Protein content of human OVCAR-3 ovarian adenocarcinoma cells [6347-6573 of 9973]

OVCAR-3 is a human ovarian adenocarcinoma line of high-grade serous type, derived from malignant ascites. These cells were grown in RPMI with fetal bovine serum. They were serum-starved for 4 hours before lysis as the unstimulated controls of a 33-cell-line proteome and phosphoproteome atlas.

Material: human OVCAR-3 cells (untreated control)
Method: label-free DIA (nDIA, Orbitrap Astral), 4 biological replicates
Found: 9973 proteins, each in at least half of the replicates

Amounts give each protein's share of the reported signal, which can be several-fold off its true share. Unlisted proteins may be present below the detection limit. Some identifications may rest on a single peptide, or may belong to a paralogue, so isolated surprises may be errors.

| gene | description | amount (ppm) |
| --- | --- | --- |
| XPC | DNA repair protein complementing XP-C cells | 11 |
| MAPKAP1 | Target of rapamycin complex 2 subunit MAPKAP1 | 11 |
| PAFAH2 | Platelet-activating factor acetylhydrolase 2, cytoplasmic | 11 |
| POLR2K | DNA-directed RNA polymerases I, II, and III subunit RPABC4 | 11 |
| MMP15 | Matrix metalloproteinase-15 | 11 |
| OIP5 | Protein Mis18-beta | 11 |
| ERCC4 | DNA repair endonuclease XPF | 11 |
| DNAJC12 | DnaJ homolog subfamily C member 12 | 11 |
| LRCH4 | Leucine-rich repeat and calponin homology domain-containing protein 4 | 11 |
| FSAF1 | 40S small subunit processome assembly factor 1 | 11 |
| LRRC42 | Leucine-rich repeat-containing protein 42 | 11 |
| NFATC2 | Nuclear factor of activated T-cells, cytoplasmic 2 | 11 |
| TMPPE | Transmembrane protein with metallophosphoesterase domain | 11 |
| PHF10 | PHD finger protein 10 | 11 |
| AGTPBP1 | Cytosolic carboxypeptidase 1 | 11 |
| NUDT8 | Mitochondrial coenzyme A diphosphatase NUDT8 | 11 |
| MUC16 | Mucin-16 | 11 |
| ABCC5 | ATP-binding cassette sub-family C member 5 | 11 |
| LIMS2 | LIM and senescent cell antigen-like-containing domain protein 2 | 11 |
| ABCD1 | ATP-binding cassette sub-family D member 1 | 11 |
| JSRP1 | Junctional sarcoplasmic reticulum protein 1 | 11 |
| PAAT | ATPase PAAT | 11 |
| SDHAF3 | Succinate dehydrogenase assembly factor 3, mitochondrial | 11 |
| IFT20 | Intraflagellar transport protein 20 homolog | 11 |
| RMDN2 | Regulator of microtubule dynamics protein 2 | 11 |
| PROCR | Endothelial protein C receptor | 11 |
| ATP9B | Probable phospholipid-transporting ATPase IIB | 11 |
| PDE2A | cGMP-dependent 3',5'-cyclic phosphodiesterase | 11 |
| INPP5K | Inositol polyphosphate 5-phosphatase K | 11 |
| METTL15 | 12S rRNA N(4)-cytidine methyltransferase METTL15 | 11 |
| ERCC1 | DNA excision repair protein ERCC-1 | 11 |
| DAAM1 | Disheveled-associated activator of morphogenesis 1 | 10 |
| CASP9 | Caspase-9 | 10 |
| ENTPD2 | Ectonucleoside triphosphate diphosphohydrolase 2 | 10 |
| TADA3 | Transcriptional adapter 3 | 10 |
| AEBP2 | Zinc finger protein AEBP2 | 10 |
| MTRR | Methionine synthase reductase | 10 |
| DDHD2 | Triacylglycerol hydrolase DDHD2 | 10 |
| CENPQ | Centromere protein Q | 10 |
| C2orf69 | Mitochondrial protein C2orf69 | 10 |
| MT-CO3 | Cytochrome c oxidase subunit 3 | 10 |
| IFI30 | Gamma-interferon-inducible lysosomal thiol reductase | 10 |
| TMEM106B | Transmembrane protein 106B | 10 |
| PGAP1 | GPI inositol-deacylase | 10 |
| SEZ6L2 | Seizure 6-like protein 2 | 10 |
| INPP4A | Inositol polyphosphate-4-phosphatase type I A | 10 |
| TNRC6B | Trinucleotide repeat-containing gene 6B protein | 10 |
| PAN2 | PAN2-PAN3 deadenylation complex catalytic subunit PAN2 | 10 |
| OFD1 | Centriole and centriolar satellite protein OFD1 | 10 |
| ATAD5 | ATPase family AAA domain-containing protein 5 | 10 |
| ANO6 | Anoctamin-6 | 10 |
| AP4B1 | AP-4 complex subunit beta-1 | 10 |
| DENND10 | DENN domain-containing protein 10 | 10 |
| DNAAF2 | Protein kintoun | 10 |
| LGALS7 | Galectin-7 | 10 |
| MUC1 | Mucin-1 | 10 |
| SZT2 | KICSTOR complex protein SZT2 | 10 |
| SENP1 | Sentrin-specific protease 1 | 10 |
| GTPBP3 | 5-taurinomethyluridine-[tRNA] synthase subunit GTPB3, mitochondrial | 10 |
| WDR7 | WD repeat-containing protein 7 | 10 |
| EFCAB3 | EF-hand calcium-binding domain-containing protein 3 | 10 |
| MYH1 | Myosin-1 | 10 |
| GPATCH1 | G patch domain-containing protein 1 | 10 |
| WDR45 | WD repeat domain phosphoinositide-interacting protein 4 | 10 |
| CLIC5 | Chloride intracellular channel protein 5 | 10 |
| NUDT15 | Nucleotide triphosphate diphosphatase NUDT15 | 10 |
| ELF2 | ETS-related transcription factor Elf-2 | 10 |
| EIF2AK3 | Eukaryotic translation initiation factor 2-alpha kinase 3 | 10 |
| ATP13A3 | Polyamine-transporting ATPase 13A3 | 10 |
| L3MBTL3 | Lethal(3)malignant brain tumor-like protein 3 | 10 |
| TMEM30B | Cell cycle control protein 50B | 10 |
| C19orf53 | Leydig cell tumor 10 kDa protein homolog | 10 |
| ZNF281 | Zinc finger protein 281 | 10 |
| AP3S2 | AP-3 complex subunit sigma-2 | 10 |
| C1RL | Complement C1r subcomponent-like protein | 10 |
| OGFOD2 | 2-oxoglutarate and iron-dependent oxygenase domain-containing protein 2 | 10 |
| FZD2 | Frizzled-2 | 10 |
| TUBA8 | Tubulin alpha-8 chain | 10 |
| NPR3 | Atrial natriuretic peptide receptor 3 | 10 |
| CTU1 | Cytoplasmic tRNA 2-thiolation protein 1 | 10 |
| USP54 | Ubiquitin carboxyl-terminal hydrolase 54 | 10 |
| POT1 | Protection of telomeres protein 1 | 10 |
| B3GLCT | Beta-1,3-glucosyltransferase | 10 |
| ZNF22 | Zinc finger protein 22 | 10 |
| CCNY | Cyclin-Y | 10 |
| CASC3 | Protein CASC3 | 10 |
| FAM118B | Protein FAM118B | 10 |
| SLC38A10 | Solute carrier family 38 member 10 | 10 |
| PBX1 | Pre-B-cell leukemia transcription factor 1 | 10 |
| NPRL3 | GATOR1 complex protein NPRL3 | 10 |
| STARD10 | START domain-containing protein 10 | 10 |
| HPS5 | BLOC-2 complex member HPS5 | 10 |
| BIRC2 | Baculoviral IAP repeat-containing protein 2 | 10 |
| GPC4 | Glypican-4 | 10 |
| GTF2H1 | General transcription factor IIH subunit 1 | 10 |
| CYBRD1 | Plasma membrane ascorbate-dependent reductase CYBRD1 | 10 |
| ATCAY | Caytaxin | 10 |
| ZC3H8 | Zinc finger CCCH domain-containing protein 8 | 10 |
| GALNT14 | Polypeptide N-acetylgalactosaminyltransferase 14 | 10 |
| SERPINE2 | Glia-derived nexin | 10 |
| METTL9 | Protein-L-histidine N-pros-methyltransferase | 10 |
| AJUBA | LIM domain-containing protein ajuba | 10 |
| EPHX4 | Epoxide hydrolase 4 | 10 |
| ATF6B | Cyclic AMP-dependent transcription factor ATF-6 beta | 10 |
| SOX17 | Transcription factor SOX-17 | 10 |
| SLC1A3 | Excitatory amino acid transporter 1 | 10 |
| CNTNAP1 | Contactin-associated protein 1 | 10 |
| MSRB3 | Methionine-R-sulfoxide reductase B3 | 10 |
| MGAT4B | Alpha-1,3-mannosyl-glycoprotein 4-beta-N-acetylglucosaminyltransferase B | 10 |
| KRT75 | Keratin, type II cytoskeletal 75 | 10 |
| PRTFDC1 | Phosphoribosyltransferase domain-containing protein 1 | 10 |
| CORO7 | Coronin-7 | 10 |
| ANKRD44 | Serine/threonine-protein phosphatase 6 regulatory ankyrin repeat subunit B | 10 |
| RAB39B | Ras-related protein Rab-39B | 10 |
| GALNS | N-acetylgalactosamine-6-sulfatase | 10 |
| CPNE2 | Copine-2 | 10 |
| CTSV | Cathepsin L2 | 10 |
| AP1AR | AP-1 complex-associated regulatory protein | 10 |
| IFT22 | Intraflagellar transport protein 22 homolog | 10 |
| CENPV | Centromere protein V | 10 |
| TAF3 | Transcription initiation factor TFIID subunit 3 | 10 |
| HSPG2 | Basement membrane-specific heparan sulfate proteoglycan core protein | 10 |
| CRISPLD2 | Cysteine-rich secretory protein LCCL domain-containing 2 | 10 |
| SLC9A1 | Sodium/hydrogen exchanger 1 | 10 |
| AGPAT1 | 1-acyl-sn-glycerol-3-phosphate acyltransferase alpha | 10 |
| PFKFB3 | 6-phosphofructo-2-kinase/fructose-2,6-bisphosphatase 3 | 10 |
| RBCK1 | RanBP-type and C3HC4-type zinc finger-containing protein 1 | 10 |
| ERBB3 | Receptor tyrosine-protein kinase erbB-3 | 10 |
| BICC1 | Protein bicaudal C homolog 1 | 10 |
| PTPRD | Receptor-type tyrosine-protein phosphatase delta | 10 |
| TFDP1 | Transcription factor Dp-1 | 10 |
| UGGT2 | UDP-glucose:glycoprotein glucosyltransferase 2 | 10 |
| CTNNBIP1 | Beta-catenin-interacting protein 1 | 10 |
| FBXW11 | F-box/WD repeat-containing protein 11 | 10 |
| RBSN | Rabenosyn-5 | 10 |
| AFAP1L2 | Actin filament-associated protein 1-like 2 | 10 |
| RRN3 | RNA polymerase I-specific transcription initiation factor RRN3 | 10 |
| RAI2 | Retinoic acid-induced protein 2 | 10 |
| DYM | Dymeclin | 10 |
| MANSC1 | MANSC domain-containing protein 1 | 10 |
| CASP4 | Caspase-4 | 10 |
| BCL2L12 | Bcl-2-like protein 12 | 10 |
| NSL1 | Kinetochore-associated protein NSL1 homolog | 10 |
| TMEM115 | Transmembrane protein 115 | 10 |
| CHFR | E3 ubiquitin-protein ligase CHFR | 10 |
| PIGG | GPI ethanolamine phosphate transferase 2, catalytic subunit | 10 |
| TTF1 | Transcription termination factor 1 | 10 |
| QSER1 | Glutamine and serine-rich protein 1 | 9.9 |
| SGMS1 | Phosphatidylcholine:ceramide cholinephosphotransferase 1 | 9.9 |
| SKI | Ski oncogene | 9.9 |
| BORCS6 | BLOC-1-related complex subunit 6 | 9.9 |
| ZNF316 | Zinc finger protein 316 | 9.9 |
| ASAP3 | Arf-GAP with SH3 domain, ANK repeat and PH domain-containing protein 3 | 9.9 |
| ARHGAP10 | Rho GTPase-activating protein 10 | 9.9 |
| ATP11A | Phospholipid-transporting ATPase IH | 9.9 |
| ARLN | Sarcoplasmic/endoplasmic reticulum calcium ATPase regulator ARLN | 9.9 |
| TPPP | Tubulin polymerization-promoting protein | 9.9 |
| SYNPO2 | Synaptopodin-2 | 9.9 |
| COMMD6 | COMM domain-containing protein 6 | 9.9 |
| STEAP2 | Metalloreductase STEAP2 | 9.9 |
| CHSY1 | Chondroitin sulfate synthase 1 | 9.9 |
| SMG7 | Nonsense-mediated mRNA decay factor SMG7 | 9.9 |
| ACTR5 | Actin-related protein 5 | 9.9 |
| SIPA1L2 | Signal-induced proliferation-associated 1-like protein 2 | 9.9 |
| ZNF768 | Zinc finger protein 768 | 9.9 |
| CHCHD5 | Coiled-coil-helix-coiled-coil-helix domain-containing protein 5 | 9.9 |
| MAP3K3 | Mitogen-activated protein kinase kinase kinase 3 | 9.9 |
| ZFYVE9 | Zinc finger FYVE domain-containing protein 9 | 9.9 |
| THEMIS2 | Protein THEMIS2 | 9.9 |
| NSMCE2 | E3 SUMO-protein ligase NSE2 | 9.9 |
| TRMT13 | tRNA:m(4)X modification enzyme TRM13 homolog | 9.9 |
| PPT2 | Lysosomal thioesterase PPT2 | 9.9 |
| DPP8 | Dipeptidyl peptidase 8 | 9.9 |
| CCNL2 | Cyclin-L2 | 9.8 |
| WRAP73 | WD repeat-containing protein WRAP73 | 9.8 |
| SHCBP1 | SHC SH2 domain-binding protein 1 | 9.8 |
| RMI2 | RecQ-mediated genome instability protein 2 | 9.8 |
| CTDNEP1 | CTD nuclear envelope phosphatase 1 | 9.8 |
| CEP76 | Centrosomal protein of 76 kDa | 9.8 |
| SLC35F6 | Solute carrier family 35 member F6 | 9.8 |
| TGFB1 | Transforming growth factor beta-1 proprotein | 9.8 |
| NCBP2AS2 | Protein NCBP2AS2 | 9.8 |
| FOXQ1 | Forkhead box protein Q1 | 9.8 |
| ARID4B | AT-rich interactive domain-containing protein 4B | 9.8 |
| BUB1 | Mitotic checkpoint serine/threonine-protein kinase BUB1 | 9.8 |
| MUTYH | Adenine DNA glycosylase | 9.8 |
| CAMK4 | Calcium/calmodulin-dependent protein kinase type IV | 9.8 |
| WDCP | WD repeat and coiled-coil-containing protein | 9.8 |
| LCN2 | Neutrophil gelatinase-associated lipocalin | 9.8 |
| FBXO21 | F-box only protein 21 | 9.8 |
| MARK1 | Serine/threonine-protein kinase MARK1 | 9.8 |
| CASP10 | Caspase-10 | 9.8 |
| POMGNT1 | Protein O-linked-mannose beta-1,2-N-acetylglucosaminyltransferase 1 | 9.8 |
| IL17RD | Interleukin-17 receptor D | 9.8 |
| RNF220 | E3 ubiquitin-protein ligase RNF220 | 9.8 |
| NOTCH1 | Neurogenic locus notch homolog protein 1 | 9.8 |
| TMEM63A | Mechanosensitive cation channel TMEM63A | 9.8 |
| PET100 | Protein PET100 homolog, mitochondrial | 9.8 |
| GULP1 | PTB domain-containing engulfment adapter protein 1 | 9.8 |
| SCARF2 | Scavenger receptor class F member 2 | 9.8 |
| NPR1 | Atrial natriuretic peptide receptor 1 | 9.8 |
| ALKBH4 | Alpha-ketoglutarate-dependent dioxygenase alkB homolog 4 | 9.7 |
| GEMIN8 | Gem-associated protein 8 | 9.7 |
| CCDC90B | Coiled-coil domain-containing protein 90B, mitochondrial | 9.7 |
| FIRRM | FIGNL1-interacting regulator of recombination and mitosis | 9.7 |
| MPP2 | MAGUK p55 subfamily member 2 | 9.7 |
| TFAP2C | Transcription factor AP-2 gamma | 9.7 |
| DEGS1 | Sphingolipid delta(4)-desaturase DES1 | 9.7 |
| ZNF106 | Zinc finger protein 106 | 9.7 |
| MICALL2 | MICAL-like protein 2 | 9.7 |
| TRIM11 | E3 ubiquitin-protein ligase TRIM11 | 9.7 |
| RASGRF2 | Ras-specific guanine nucleotide-releasing factor 2 | 9.7 |
| TRAPPC6A | Trafficking protein particle complex subunit 6A | 9.7 |
| DAXX | Death domain-associated protein 6 | 9.7 |
| CHKA | Choline kinase alpha | 9.7 |
| SINHCAF | SIN3-HDAC complex-associated factor | 9.7 |
| FADS3 | Fatty acid desaturase 3 | 9.7 |
| TMCC2 | Transmembrane and coiled-coil domains protein 2 | 9.7 |
| RPS6KA2 | Ribosomal protein S6 kinase alpha-2 | 9.7 |
| PIBF1 | Progesterone-induced-blocking factor 1 | 9.7 |
| ZNF511 | Zinc finger protein 511 | 9.7 |
| R3HCC1 | R3H and coiled-coil domain-containing protein 1 | 9.7 |
| PCDH1 | Protocadherin-1 | 9.7 |
| ANKRD13A | Ankyrin repeat domain-containing protein 13A | 9.7 |
| KMT5B | Histone-lysine N-methyltransferase KMT5B | 9.7 |
| LAMB3 | Laminin subunit beta-3 | 9.7 |
| VPS37C | Vacuolar protein sorting-associated protein 37C | 9.6 |